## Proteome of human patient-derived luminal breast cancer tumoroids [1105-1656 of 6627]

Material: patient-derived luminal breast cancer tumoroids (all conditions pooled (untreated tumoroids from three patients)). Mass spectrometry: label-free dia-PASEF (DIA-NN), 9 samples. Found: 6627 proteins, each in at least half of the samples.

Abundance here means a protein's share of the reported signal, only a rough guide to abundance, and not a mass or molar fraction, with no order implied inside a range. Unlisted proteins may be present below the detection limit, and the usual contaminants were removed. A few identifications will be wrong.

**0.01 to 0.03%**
• ABAT
• ABCD3
• ABCF1
• ABCF2
• ABHD10
• ABHD14B
• ACACA
• ACAD10
• ACADS
• ACADSB
• ACAT2
• ACBD3
• ACSF3
• ACSL1
• ACTG2
• ADK
• AFDN
• AGK
• AGR3
• AHSA1
• AIMP1
• ALDH4A1
• ALDH5A1
• ALDOC
• AP1G1
• AP1G2
• AP1M1
• AP2B1
• AP2M1
• AP3B1
• APIP
• APOOL
• APP
• ARFIP1
• ARFIP2
• ARHGEF1
• ARHGEF7
• ARL8A
• ARPC1A
• ASAH1
• ATP1B3
• ATP5ME
• ATP5MK
• ATP6V0A1
• ATP6V1B2
• BAZ1B
• BCAT2
• BCKDHA
• BCKDHB
• BCL2L2
• BRI3BP
• BROX
• C11orf98
• CAB39L
• CANT1
• CAPG
• CAPRIN1
• CARM1
• CASP8
• CCAR1
• CCAR2
• CCDC22
• CD2AP
• CD2BP2
• CD46
• CDIPT
• CEL
• CEPT1
• CERS2
• CHCHD4
• CHD4
• CHDH
• CHMP5
• CLDN3
• CLINT1
• CNN2
• CNPY2
• COASY
• COG1
• COG3
• COG4
• COL18A1
• COL4A1
• COLGALT1
• COPS2
• COPZ1
• CORO7
• COX5A
• CPNE1
• CPSF6
• CPT2
• CSNK2A2
• CSTB
• CTBP2
• CTNNBL1
• CTPS2
• CTSC
• CTSZ
• CUL4A
• CYB5R1
• DAP3
• DARS2
• DBNL
• DCPS
• DCTN2
• DDB2
• DDRGK1
• DDX18
• DDX46
• DDX59
• DECR2
• DERA
• DHRS4
• DIDO1
• DNAJA1
• DNAJA3
• DNAJB1
• DNAJC3
• DNAJC5
• DNM1L
• DPY19L1
• DSTN
• DTYMK
• DYNC1I2
• EBP
• EDC4
• EFHD2
• EFL1
• EHD1
• EHD4
• EHHADH
• EI24
• EIF3G
• EIF3I
• EIF3J
• EIF3L
• EIF3M
• EIF4G1
• EIF5
• EIF5B
• ELOB
• EMC10
• EMC3
• ENAH
• EPS8L2
• ERP29
• ERP44
• ESD
• ESRP1
• ESYT2
• ETFDH
• ETHE1
• EXOSC7
• FAAH
• FAM3C
• FAM83H
• FAM98A
• FAM98B
• FARSA
• FBXO22
• FCGBP
• FECH
• FEN1
• FIS1
• FKBP9
• FLOT1
• FNTA
• FTSJ3
• FUBP3
• FXR1
• GALK2
• GALNT3
• GALNT7
• GAR1
• GBE1
• GCDH
• GCLC
• GDPD1
• GGA1
• GGT1
• GLB1
• GLOD4
• GLS
• GMPPA
• GMPPB
• GNAS
• GNG12
• GOLGB1
• GOLM1
• GOLPH3
• GPD1L
• GPX1
• GRPEL1
• GSTM4
• GTF2I
• GTPBP6
• GYG1
• H1-0
• H2AZ2
• H2BC17/H2BC3/H2BC21
• HARS2
• HDAC1
• HDHD5
• HEXA
• HINT1
• HMBS
• HMGA1
• HMOX2
• HNMT
• HNRNPA0
• HNRNPH3
• HNRNPUL1
• HSPG2
• HUS1
• HUWE1
• IBA57
• IDE
• IDH3A
• IFI30
• ILK
• INF2
• INPP1
• INTS3
• IPO4
• IRF9
• ISOC2
• IST1
• ITGB4
• ITPR3
• KANK2
• KHDRBS1
• KIF13B
• KTN1
• KYAT3
• L2HGDH
• LANCL1
• LASP1
• LCMT1
• LETM1
• LNPEP
• LPCAT3
• LRRFIP1
• LSM8
• LUC7L2
• LYPLA2
• M6PR
• MAGED2
• MAGOH/MAGOHB
• MAGT1
• MAIP1
• MAN2B1
• MANF
• MAP2K2
• MAPK3
• MARS2
• MAT2B
• MBOAT7
• MCM2
• MCM7
• MCU
• ME1
• MET
• MFGE8
• MMS19
• MOB1A/MOB1B
• MRI1
• MRPL11
• MRPL19
• MRPL37
• MRPL47
• MRPS22
• MSH2
• MTA1
• MTAP
• MTCH1
• MTOR
• MTPN
• MTX2
• MUC1
• MVD
• MYADM
• MYBBP1A
• MYO1B
• MYO1D
• NAE1
• NAGK
• NAGLU
• NANS
• NAT10
• NAXE
• NCBP1
• NCEH1
• NDRG1
• NDUFA10
• NDUFA11
• NDUFB3
• NDUFB4
• NDUFB6
• NDUFS7
• NDUFV2
• NENF
• NFU1
• NHERF1
• NIT1
• NLN
• NOMO1
• NQO2
• NSDHL
• NSUN2
• NUCB2
• NUDC
• NUP155
• NUP205
• OAT
• OCIAD1
• OPA1
• OSBP
• OSGEP
• PACSIN2
• PAK2
• PAPSS1
• PAPSS2
• PARP4
• PBXIP1
• PCID2
• PDCD10
• PDHB
• PDLIM1
• PEF1
• PEPD
• PES1
• PEX11B
• PFKM
• PGAM5
• PGM1
• PIR
• PITHD1
• PITRM1
• PKP3
• PLBD1
• PLCB3
• PLD3
• PLIN3
• PLPBP
• PLSCR1
• PMPCB
• PMVK
• PNN
• PNPT1
• POLR2H
• PON2
• PPAT
• PPCS
• PPL
• PPM1A
• PPP3CA
• PPP5C
• PREB
• PRKAR2A
• PRPF31
• PRPF6
• PRPF8
• PRPS1
• PRRC1
• PSMB6
• PSMB8
• PSMD10
• PSMD9
• PSME3
• PSPC1
• PSPH
• PTGES2
• PTGR1
• PTP4A2
• PTPN1
• PTPN6
• PYCR2
• QNG1
• QPRT
• QTRT1
• QTRT2
• RAB18
• RAB25
• RAB27B
• RAB3D
• RAB4A
• RAB8A
• RAD23B
• RAD50
• RALA
• RALY
• RANBP1
• RANGAP1
• RAP1B
• RAVER1
• RBM3
• RBM39
• RCC1
• RCC2
• RDH10
• RECQL
• RER1
• RETSAT
• RINT1
• RMDN1
• RNF213
• RPL28
• RPL29
• RPL34
• RPL37A
• RPL39/RPL39P5
• RPRD1B
• RPS23
• RPS26
• RPS28
• RRP12
• RRS1
• S100A16
• S100P
• SAE1
• SBDS
• SCAF8
• SCCPDH
• SCFD1
• SCRIB
• SCRN1
• SEC13
• SEC23B
• SEC61B
• SEPTIN9
• SERPINB6
• SF1
• SF3A3
• SGPL1
• SGSH
• SGTA
• SH3BGRL3
• SH3GLB1
• SHMT1
• SHPK
• SIAE
• SKP1
• SLC25A15
• SLC25A25
• SLC25A6
• SLC27A2
• SLC2A1
• SLC30A7
• SLC35B2
• SLC37A1
• SLC7A11
• SLIRP
• SLK
• SMC1A
• SMC3
• SMCHD1
• SNRPA1
• SNX5
• SNX6
• SPINT2
• SPRYD4
• SPTLC2
• SRI
• SRP68
• SRRM2
• SRSF7
• SSRP1
• STAT3
• STEAP3
• STK11IP
• STRAP
• STT3B
• STXBP3
• SUMF2
• SUN2
• SUPV3L1
• SYNJ2BP
• TAF15
• TAP2
• TARS3
• TBRG4
• TCEA1
• TCERG1
• TCOF1
• THUMPD1
• TIGAR
• TJP2
• TMCO1
• TMED2
• TMED5
• TMEM43
• TMEM97
• TMOD3
• TMX3
• TNPO1
• TNPO3
• TOMM70
• TOP2B
• TP53I11
• TPD52L2
• TPR
• TRAPPC4
• TRAPPC6B
• TRIM33
• TRIP11
• TSPO
• TSR1
• TTC27
• TUBG1
• TXNL1
• TXNRD1
• U2SURP
• UBA2
• UBA3
• UBA6
• UBE3A
• UBFD1
• UBQLN4
• UFC1
• UGT8
• UMPS
• UNC45A
• UPF1
• UQCRQ
• USP48
• USP7
• USP9X
• UTP25
• UTRN
• VAMP8
• VAPA
• VARS2
• VASP
• VILL
• VKORC1L1
• VPS13C
• VPS28
• VPS29
• VTA1
• WASHC4
• WDR37
• XRCC4
• XRN2
• YARS2
• YBX2
• YBX3
• YIPF3
• YKT6
• YME1L1
• ZFR
• ZMPSTE24
• ZNF207